**Proteome of NBF-Cl-treated lysate from day-10 adult Caenorhabditis elegans on vehicle (1 to 283 of 1983)**

Day-10 adult C. elegans kept on vehicle were lysed in the presence of NBF-Cl. NBF-Cl is a thiol- and amine-reactive reagent used in a method for labelling protein persulfides. Part of this lysate was analysed without enrichment, as the total-proteome reference for a persulfidation study of ergothioneine. Ergothioneine is a dietary thione proposed to boost hydrogen sulfide production through cystathionine gamma-lyase.

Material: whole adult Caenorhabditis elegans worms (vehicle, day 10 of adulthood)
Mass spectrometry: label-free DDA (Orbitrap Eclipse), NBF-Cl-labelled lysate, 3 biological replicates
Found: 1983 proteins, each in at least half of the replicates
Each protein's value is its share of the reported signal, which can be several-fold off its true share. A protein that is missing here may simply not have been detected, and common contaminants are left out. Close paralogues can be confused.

| rank | gene | name | amount (%) |
| --- | --- | --- | --- |
| 1 | vit-6 | Vitellogenin-6 | 9.8 |
| 2 | vit-2 | Vitellogenin-2 | 2.6 |
| 3 | vit-5 | Vitellogenin-5 | 2.3 |
| 4 | perm-4 | PERMeable eggshell | 2.1 |
| 5 | eef-1A.1 | Elongation factor 1-alpha | 2 |
| 6 | sip-1 | Stress-induced protein 1 | 1.2 |
| 7 | ahcy-1 | Adenosylhomocysteinase | 1.2 |
| 8 | atp-2 | ATP synthase subunit beta, mitochondrial | 1.1 |
| 9 | ttr-51 | Transthyretin-like family protein | 0.94 |
| 10 | unc-54 | Myosin-4 | 0.9 |
| 11 | atp-1 | ATP synthase subunit alpha, mitochondrial | 0.87 |
| 12 | hsp-1 | Heat shock protein hsp-1 | 0.86 |
| 13 | his-48 | Probable histone H2B 4 | 0.75 |
| 14 | his-1 | Histone H4 | 0.71 |
| 15 | srlf-7 | SXP/RAL-2 family protein Ani s 5-like cation-binding domain-containing protein | 0.61 |
| 16 | unc-15 | Paramyosin | 0.59 |
| 17 | vit-1 | Vitellogenin-1 | 0.57 |
| 18 | rpl-3 | Large ribosomal subunit protein uL3 | 0.55 |
| 19 | F46H5.3 | Probable arginine kinase F46H5.3 | 0.55 |
| 20 | perm-2 | Secreted protein | 0.55 |
| 21 | ndk-1 | Nucleoside diphosphate kinase | 0.53 |
| 22 | hsp-60 | Chaperonin homolog Hsp-60, mitochondrial | 0.52 |
| 23 | rpl-13 | Large ribosomal subunit protein eL13 | 0.52 |
| 24 | rps-8 | Small ribosomal subunit protein eS8 | 0.48 |
| 25 | rpl-4 | Large ribosomal subunit protein uL4 | 0.48 |
| 26 | icd-1 | Transcription factor BTF3 homolog | 0.46 |
| 27 | rplp-0 | Large ribosomal subunit protein uL10 | 0.45 |
| 28 | rps-3 | Small ribosomal subunit protein uS3 | 0.45 |
| 29 | tct-1 | Translationally-controlled tumor protein homolog | 0.44 |
| 30 | unc-87 | Protein unc-87 | 0.43 |
| 31 | vig-1 | Hyaluronan/mRNA-binding protein domain-containing protein | 0.43 |
| 32 | ttr-45 | Transthyretin-like family protein | 0.43 |
| 33 | try-14 | Peptidase S1 domain-containing protein | 0.43 |
| 34 | prdx-2 | Peroxiredoxin prdx-2 | 0.42 |
| 35 | rpl-7A | Large ribosomal subunit protein eL8 | 0.42 |
| 36 | rpl-18 | Large ribosomal subunit protein eL18 | 0.42 |
| 37 | rps-20 | Small ribosomal subunit protein uS10 | 0.41 |
| 38 | rps-24 | Small ribosomal subunit protein eS24 | 0.41 |
| 39 | rps-17 | Small ribosomal subunit protein eS17 | 0.4 |
| 40 | hsp-90 | Heat shock protein 90 | 0.39 |
| 41 | enol-1 | Enolase | 0.39 |
| 42 | CELE_ZC373.2 | Secreted protein | 0.39 |
| 43 | eef-2 | Elongation factor 2 | 0.39 |
| 44 | mdh-2 | Malate dehydrogenase, mitochondrial | 0.38 |
| 45 | rpl-21 | Large ribosomal subunit protein eL21 | 0.38 |
| 46 | dim-1 | Disorganized muscle protein 1 | 0.38 |
| 47 | ech-6 | Probable enoyl-CoA hydratase, mitochondrial | 0.37 |
| 48 | rpl-23A.2 | Large ribosomal subunit protein uL23B | 0.37 |
| 49 | rps-10 | Plectin/eS10 N-terminal domain-containing protein | 0.37 |
| 50 | rpl-36 | Large ribosomal subunit protein eL36 | 0.36 |
| 51 | rps-0 | Small ribosomal subunit protein uS2 | 0.36 |
| 52 | ifb-1 | Intermediate filament protein ifb-1 | 0.35 |
| 53 | far-2 | Fatty-acid and retinol-binding protein 2 | 0.35 |
| 54 | vit-3 | Vitellogenin-3 | 0.35 |
| 55 | CELE_E04F6.8 | Cuticle protein | 0.35 |
| 56 | cpl-1 | Cathepsin L-like | 0.35 |
| 57 | aldo-2 | Fructose-bisphosphate aldolase 2 | 0.34 |
| 58 | rps-4 | Small ribosomal subunit protein eS4 | 0.34 |
| 59 | rpl-10a | Large ribosomal subunit protein uL1 | 0.34 |
| 60 | rps-13 | Small ribosomal subunit protein uS15 | 0.34 |
| 61 | rps-19 | Small ribosomal subunit protein eS19 | 0.33 |
| 62 | vdac-1 | Probable voltage-dependent anion-selective channel | 0.32 |
| 63 | rbm-3.2 | RRM domain-containing protein | 0.3 |
| 64 | icd-2 | Nascent polypeptide-associated complex subunit alpha | 0.3 |
| 65 | alh-8 | Probable methylmalonate-semialdehyde/malonate-semialdehyde dehydrogenase [acylating], mitochondrial | 0.3 |
| 66 | rpl-27 | Large ribosomal subunit protein eL27 | 0.3 |
| 67 | ule-2 | Uterine Lumin Expressed/locailized | 0.3 |
| 68 | rpl-19 | Large ribosomal subunit protein eL19 | 0.3 |
| 69 | hsp-3 | Heat shock 70 kDa protein C | 0.29 |
| 70 | act-5 | Actin | 0.29 |
| 71 | ifb-2 | Intermediate filament protein ifb-2 | 0.29 |
| 72 | rps-18 | Small ribosomal subunit protein uS13 | 0.28 |
| 73 | klc-2 | Kinesin light chain | 0.28 |
| 74 | vit-4 | Vitellogenin-4 | 0.28 |
| 75 | ttr-2 | Transthyretin-like protein 2 | 0.27 |
| 76 | cpi-1 | Cystatin cpi-1 | 0.27 |
| 77 | mdh-1 | Malate dehydrogenase, cytoplasmic | 0.27 |
| 78 | rpl-7 | Large ribosomal subunit protein uL30 | 0.27 |
| 79 | CELE_F59B1.2 | Secreted protein | 0.27 |
| 80 | rpl-6 | Large ribosomal subunit protein eL6 | 0.26 |
| 81 | nex-1 | Annexin | 0.26 |
| 82 | act-4 | Actin-4 | 0.26 |
| 83 | rps-16 | Small ribosomal subunit protein uS9 | 0.25 |
| 84 | unc-27 | Troponin I 2 | 0.25 |
| 85 | rps-25 | Small ribosomal subunit protein eS25 | 0.25 |
| 86 | cyn-7 | Peptidyl-prolyl cis-trans isomerase 7 | 0.25 |
| 87 | ant-1.1 | ADP/ATP translocase | 0.24 |
| 88 | atp-5 | ATP synthase subunit d, mitochondrial | 0.24 |
| 89 | vha-10 | Probable V-type proton ATPase subunit G | 0.23 |
| 90 | his-24 | Histone 24 | 0.23 |
| 91 | aco-2 | Probable aconitate hydratase, mitochondrial | 0.23 |
| 92 | clec-63 | C-type LECtin | 0.23 |
| 93 | eef-1G | Probable elongation factor 1-gamma | 0.23 |
| 94 | ttn-1 | Titin homolog | 0.23 |
| 95 | tkt-1 | transketolase | 0.23 |
| 96 | rps-3A | Small ribosomal subunit protein eS1 | 0.23 |
| 97 | rps-6 | Small ribosomal subunit protein eS6 | 0.23 |
| 98 | vha-12 | V-type proton ATPase subunit B 1 | 0.23 |
| 99 | CELE_Y22D7AL.10 | 10 kDa heat shock protein, mitochondrial | 0.23 |
| 100 | vha-13 | V-type proton ATPase catalytic subunit A | 0.22 |
| 101 | pfn-1 | Profilin-1 | 0.22 |
| 102 | cpn-3 | Calponin-homology (CH) domain-containing protein | 0.22 |
| 103 | pdi-2 | Protein disulfide-isomerase 2 | 0.22 |
| 104 | par-5 | 14-3-3-like protein 1 | 0.22 |
| 105 | ftt-2 | 14-3-3-like protein 2 | 0.22 |
| 106 | mlc-3 | Myosin, essential light chain | 0.21 |
| 107 | srlf-1 | SXP/RAL-2 family protein Ani s 5-like cation-binding domain-containing protein | 0.21 |
| 108 | cey-2 | CSD domain-containing protein | 0.2 |
| 109 | acp-6 | Histidine phosphatase family protein | 0.2 |
| 110 | asp-6 | Aspartic protease 6 | 0.2 |
| 111 | rps-11 | Small ribosomal subunit protein uS17 | 0.2 |
| 112 | rpl-5 | Large ribosomal subunit protein uL18 | 0.2 |
| 113 | rpl-12 | Large ribosomal subunit protein uL11 | 0.2 |
| 114 | lbp-2 | Fatty acid-binding protein homolog 2 | 0.2 |
| 115 | rps-9 | Small ribosomal subunit protein uS4 | 0.19 |
| 116 | pdi-3 | Protein disulfide-isomerase | 0.19 |
| 117 | fum-1 | Probable fumarate hydratase, mitochondrial | 0.19 |
| 118 | rps-12 | Small ribosomal subunit protein eS12 | 0.18 |
| 119 | pgl-1 | Guanyl-specific ribonuclease pgl-1 | 0.18 |
| 120 | vha-8 | V-type proton ATPase subunit E | 0.18 |
| 121 | rpl-22 | Large ribosomal subunit protein eL22 | 0.18 |
| 122 | rps-21 | Small ribosomal subunit protein eS21 | 0.18 |
| 123 | lec-6 | Galectin | 0.18 |
| 124 | tnt-2 | Troponin T | 0.18 |
| 125 | iff-1 | Eukaryotic translation initiation factor 5A-1 | 0.18 |
| 126 | F37C4.5 | Protein F37C4.5 | 0.17 |
| 127 | lbp-9 | Cytosolic fatty-acid binding proteins domain-containing protein | 0.17 |
| 128 | lec-5 | Galectin | 0.17 |
| 129 | gpd-4 | Glyceraldehyde-3-phosphate dehydrogenase 4 | 0.17 |
| 130 | cey-4 | CSD domain-containing protein | 0.16 |
| 131 | lbp-6 | Fatty acid-binding protein homolog 6 | 0.16 |
| 132 | acer-1 | Acetyl-CoA hydrolase | 0.16 |
| 133 | rpl-18A | Large ribosomal subunit protein eL20 | 0.16 |
| 134 | letm-1 | Mitochondrial proton/calcium exchanger protein | 0.16 |
| 135 | pab-1 | Polyadenylate-binding protein | 0.16 |
| 136 | hsp-25 | SHSP domain-containing protein | 0.16 |
| 137 | cts-1 | Probable citrate synthase, mitochondrial | 0.16 |
| 138 | tpi-1 | Triosephosphate isomerase | 0.16 |
| 139 | ttr-48 | Transthyretin-like family protein | 0.15 |
| 140 | clik-1 | Calponin-like protein OV9M | 0.15 |
| 141 | erfa-3 | Tr-type G domain-containing protein | 0.15 |
| 142 | icl-1 | Bifunctional glyoxylate cycle protein | 0.15 |
| 143 | lfi-1 | Rootletin-like coiled-coil domain-containing protein | 0.15 |
| 144 | atp-3 | Oligomycin sensitivity conferral protein | 0.15 |
| 145 | tba-2 | Tubulin alpha-2 chain | 0.15 |
| 146 | fib-1 | rRNA 2'-O-methyltransferase fibrillarin | 0.15 |
| 147 | ucr-1 | Cytochrome b-c1 complex subunit 1, mitochondrial | 0.14 |
| 148 | car-1 | Protein LSM14 homolog car-1 | 0.14 |
| 149 | asb-2 | ATP synthase F(0) complex subunit B2, mitochondrial | 0.14 |
| 150 | rps-14 | Small ribosomal subunit protein uS11 | 0.14 |
| 151 | rps-28 | Small ribosomal subunit protein eS28 | 0.14 |
| 152 | rps-7 | Small ribosomal subunit protein eS7 | 0.14 |
| 153 | rpl-30 | Large ribosomal subunit protein eL30 | 0.14 |
| 154 | F27D4.1 | Probable electron transfer flavoprotein subunit alpha, mitochondrial | 0.14 |
| 155 | nap-1 | Nucleosome assembly protein 1-like 1 | 0.14 |
| 156 | lmn-1 | Lamin-1 | 0.14 |
| 157 | crt-1 | Calreticulin | 0.14 |
| 158 | inf-1 | Eukaryotic initiation factor 4A | 0.14 |
| 159 | lec-4 | Galectin | 0.14 |
| 160 | hsp-6 | Heat shock protein hsp-6 | 0.14 |
| 161 | cox-6b | Cytochrome oxidase c subunit VIb | 0.13 |
| 162 | CELE_Y69A2AR.18 | F-ATPase gamma subunit | 0.13 |
| 163 | lec-2 | 32 kDa GBP | 0.13 |
| 164 | vha-9 | Probable V-type proton ATPase subunit F | 0.13 |
| 165 | ttr-41 | Transthyretin-like family protein | 0.13 |
| 166 | F53E2.2 | Actin-depolymerizing factor 1, isoforms a/b | 0.13 |
| 167 | asp-4 | Aspartic protease 4 | 0.13 |
| 168 | pdi-1 | Protein disulfide-isomerase 1 | 0.13 |
| 169 | tsn-1 | Staphylococcal nuclease domain-containing protein 1 | 0.13 |
| 170 | snu-13 | Small nuclear ribonucleoprotein associated homolog 13 | 0.13 |
| 171 | rack-1 | Small ribosomal subunit protein RACK1 | 0.13 |
| 172 | CELE_R04F11.2 | ATP synthase F(0) complex subunit e, mitochondrial | 0.12 |
| 173 | cpr-6 | Cathepsin B-like cysteine proteinase 6 | 0.12 |
| 174 | F09B12.3 | Putative phospholipase B-like 2 | 0.12 |
| 175 | pud-2.1 | Up-regulated in Daf-2 domain-containing protein | 0.12 |
| 176 | gdh-1 | Glutamate dehydrogenase | 0.12 |
| 177 | CELE_E04F6.9 | Periplasmic protein | 0.12 |
| 178 | rpl-17 | Large ribosomal subunit protein uL22 | 0.12 |
| 179 | d1054.10 | DUF1525 domain-containing protein | 0.12 |
| 180 | rps-15 | Small ribosomal subunit protein uS19 | 0.11 |
| 181 | lam-2 | Laminin-like protein lam-2 | 0.11 |
| 182 | eef-1B.1 | Probable elongation factor 1-beta/1-delta 1 | 0.11 |
| 183 | pgk-1 | Probable phosphoglycerate kinase | 0.11 |
| 184 | cyn-5 | Peptidyl-prolyl cis-trans isomerase 5 | 0.11 |
| 185 | pck-2 | Phosphoenolpyruvate carboxykinase [GTP] | 0.11 |
| 186 | kola-4 | VWFA domain-containing protein | 0.11 |
| 187 | far-6 | Fatty-acid and retinol-binding protein 1 | 0.11 |
| 188 | rpl-32 | 60S ribosomal protein L32 | 0.11 |
| 189 | rpl-26 | Large ribosomal subunit protein uL24 | 0.11 |
| 190 | rpl-27a | Large ribosomal subunit protein uL15 | 0.11 |
| 191 | clik-2 | Calponin-like protein clik-2 | 0.11 |
| 192 | hsp-4 | Endoplasmic reticulum chaperone BiP homolog | 0.11 |
| 193 | pdha-1 | Probable pyruvate dehydrogenase E1 component subunit alpha, mitochondrial | 0.11 |
| 194 | mlc-2 | Myosin regulatory light chain 2 | 0.11 |
| 195 | rplp-2.1 | Large ribosomal subunit protein P2 | 0.11 |
| 196 | rpl-8 | Large ribosomal subunit protein uL2 | 0.11 |
| 197 | ttr-15 | Transthyretin-like protein 15 | 0.1 |
| 198 | adh-1 | Alcohol dehydrogenase 1 | 0.1 |
| 199 | npa-1 | Nematode polyprotein allergen related, post-translationnally cleaved, the diverse 14.5 kDa cleavage products bind lipids and retinol (164.6 kD) (Npa-1) | 0.1 |
| 200 | dlst-1 | Dihydrolipoyllysine-residue succinyltransferase component of 2-oxoglutarate dehydrogenase complex, mitochondrial | 0.1 |
| 201 | CELE_T02H6.11 | Cytochrome b-c1 complex subunit 7 | 0.099 |
| 202 | ftn-2 | Ferritin | 0.098 |
| 203 | fln-1 | Calponin-homology (CH) domain-containing protein | 0.096 |
| 204 | rpl-15 | Large ribosomal subunit protein eL15 | 0.094 |
| 205 | Y37D8A.2 | Putative phospholipase B-like 1 | 0.093 |
| 206 | fkb-1 | peptidylprolyl isomerase | 0.093 |
| 207 | lmtr-5 | Late endosomal/lysosomal adaptor and MAPK and MTOR activator 5 | 0.092 |
| 208 | aars-2 | Alanine--tRNA ligase, cytoplasmic | 0.091 |
| 209 | acdh-10 | Probable medium-chain specific acyl-CoA dehydrogenase 10, mitochondrial | 0.091 |
| 210 | CELE_R05H5.3 | protein-disulfide reductase | 0.091 |
| 211 | tbca-1 | Tubulin-specific chaperone A | 0.088 |
| 212 | CELE_W08F4.3 | Sigma non-opioid intracellular receptor 1 | 0.088 |
| 213 | alh-1 | Aldehyde dehydrogenase domain-containing protein | 0.088 |
| 214 | ard-1 | 3-hydroxyacyl-CoA dehydrogenase type-2 | 0.088 |
| 215 | vha-15 | Probable V-type proton ATPase subunit H 2 | 0.087 |
| 216 | acaa-2 | 3-ketoacyl-CoA thiolase, mitochondrial | 0.087 |
| 217 | cdc-48.1 | Transitional endoplasmic reticulum ATPase homolog 1 | 0.086 |
| 218 | rpl-28 | Large ribosomal subunit protein eL28 | 0.086 |
| 219 | sti-1 | Stress-induced-phosphoprotein 1 | 0.086 |
| 220 | nex-3 | Annexin | 0.085 |
| 221 | ctsa-1.1 | Serine carboxypeptidase ctsa-1.1 | 0.083 |
| 222 | cgh-1 | ATP-dependent RNA helicase cgh-1 | 0.083 |
| 223 | ubq-2 | Ubiquitin-ribosomal protein eL40 fusion protein | 0.083 |
| 224 | zig-12 | Ig-like domain-containing protein | 0.083 |
| 225 | vgln-1 | K Homology domain-containing protein | 0.082 |
| 226 | rpl-14 | Large ribosomal subunit protein eL14 | 0.082 |
| 227 | ech-1.2 | Trifunctional enzyme subunit alpha, mitochondrial | 0.082 |
| 228 | rps-15a | Ribosomal Protein, Small subunit | 0.082 |
| 229 | pas-4 | Proteasome subunit alpha type-7 | 0.081 |
| 230 | gtbp-1 | Ras GTPase-activating protein-binding protein gtbp-1 | 0.081 |
| 231 | got-2.2 | Aspartate aminotransferase | 0.08 |
| 232 | rpl-24 | Large ribosomal subunit protein eL24 | 0.08 |
| 233 | nasp-2 | Tetratricopeptide SHNi-TPR domain-containing protein | 0.08 |
| 234 | pyp-1 | Inorganic pyrophosphatase 1 | 0.079 |
| 235 | mel-32 | Serine hydroxymethyltransferase | 0.079 |
| 236 | cht-3 | Chitinase-like protein C25A8.4 | 0.079 |
| 237 | daf-41 | Co-chaperone protein daf-41 | 0.078 |
| 238 | cox-6A | Cytochrome c oxidase subunit 6A, mitochondrial | 0.078 |
| 239 | ssb-1 | Lupus La protein | 0.078 |
| 240 | sams-1 | Probable S-adenosylmethionine synthase 1 | 0.077 |
| 241 | atp-4 | ATP synthase-coupling factor 6, mitochondrial | 0.076 |
| 242 | rps-23 | Small ribosomal subunit protein uS12 | 0.076 |
| 243 | CELE_R06C1.4 | RRM domain-containing protein | 0.075 |
| 244 | kin-2 | cAMP-dependent protein kinase regulatory subunit | 0.075 |
| 245 | C07D8.6 | NADP-dependent oxidoreductase domain-containing protein | 0.074 |
| 246 | pfn-2 | Profilin-2 | 0.074 |
| 247 | mua-6 | Intermediate filament protein ifa-2 | 0.074 |
| 248 | ucr-2.1 | Peptidase_M16 domain-containing protein | 0.073 |
| 249 | isp-1 | Cytochrome b-c1 complex subunit Rieske, mitochondrial | 0.073 |
| 250 | rps-5 | Small ribosomal subunit protein uS7 | 0.073 |
| 251 | pccb-1 | Propionyl-CoA carboxylase beta chain, mitochondrial | 0.073 |
| 252 | hip-1 | STI1 domain-containing protein | 0.073 |
| 253 | ifa-1 | Intermediate filament protein A | 0.072 |
| 254 | ril-1 | RNAi-Induced Longevity | 0.072 |
| 255 | myo-3 | Myosin-3 | 0.071 |
| 256 | aldo-1 | Fructose-bisphosphate aldolase 1 | 0.071 |
| 257 | myo-2 | Myosin-2 | 0.071 |
| 258 | C35B1.5 | Thioredoxin domain-containing protein | 0.071 |
| 259 | vha-11 | V-type proton ATPase subunit C | 0.071 |
| 260 | spig-20 | Neuropeptide-Like Protein | 0.07 |
| 261 | cey-1 | CSD domain-containing protein | 0.07 |
| 262 | trap-4 | Translocon-associated protein subunit delta | 0.069 |
| 263 | pdi-6 | Protein disulfide-isomerase A6 homolog | 0.069 |
| 264 | fkb-6 | peptidylprolyl isomerase | 0.068 |
| 265 | ttr-16 | Transthyretin-like protein 16 | 0.068 |
| 266 | C23G10.2 | RutC family protein C23G10.2 | 0.067 |
| 267 | cah-3 | Putative carbonic anhydrase 3 | 0.067 |
| 268 | hmg-1.1 | HMG box domain-containing protein | 0.067 |
| 269 | CELE_ZC247.1 | 63 kDa sperm flagellar membrane protein | 0.066 |
| 270 | prdx-3 | Probable peroxiredoxin prdx-3 | 0.066 |
| 271 | CELE_Y57G11B.5 | DUF19 domain-containing protein | 0.066 |
| 272 | spc-1 | Spectrin alpha chain | 0.066 |
| 273 | rpl-13A | Large ribosomal subunit protein uL13 | 0.066 |
| 274 | rpl-9 | Large ribosomal subunit protein uL6 | 0.066 |
| 275 | clik-3 | CaLponIn-liKe proteins | 0.066 |
| 276 | pas-1 | Proteasome subunit alpha type-6 | 0.066 |
| 277 | kdp-1 | KASH (Klarsicht/ANC-1/Syne Homology) Domain Protein | 0.065 |
| 278 | dlat-1 | Dihydrolipoyllysine-residue acetyltransferase component of pyruvate dehydrogenase complex, mitochondrial | 0.065 |
| 279 | anc-1 | Calponin-homology (CH) domain-containing protein | 0.065 |
| 280 | kat-1 | Acetyl-CoA acetyltransferase homolog, mitochondrial | 0.065 |
| 281 | rpa-1 | Probable replication factor A 73 kDa subunit | 0.065 |
| 282 | pdhb-1 | Pyruvate dehydrogenase E1 component subunit beta, mitochondrial | 0.064 |
| 283 | idh-1 | Isocitrate dehydrogenase [NADP] | 0.064 |

The top of the list is typical of whole adult hermaphrodites. It includes yolk proteins (vit-6, vit-2, vit-5, vit-1), the eggshell protein perm-4, histones, body-wall muscle proteins (unc-54 myosin, unc-15 paramyosin, unc-87, dim-1), ribosomal proteins and mitochondrial ATP synthase. Lysine and cysteine residues modified by NBF-Cl may reduce the detection of some peptides compared with a standard preparation.